# rbm42 (RNA-binding protein 42) in Danio rerio

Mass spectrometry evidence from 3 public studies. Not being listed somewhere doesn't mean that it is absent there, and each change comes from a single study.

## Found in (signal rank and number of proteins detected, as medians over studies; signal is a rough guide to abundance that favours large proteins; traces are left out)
  embryo [rank 4400 of 7700 (1 study)]

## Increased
  zebrafish PAC2 embryonic cell line cultured cells | day 14 (stationary phase) vs day 8 (exponential phase) | 3× (n=4)

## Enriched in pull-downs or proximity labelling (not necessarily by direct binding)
  BONCAT (DBCO-agarose click) pull-downs from whole zebrafish larvae | AHA-labeled (4 mM, 48 h) vs unlabeled control | quantified only in AHA 48 h (n=3)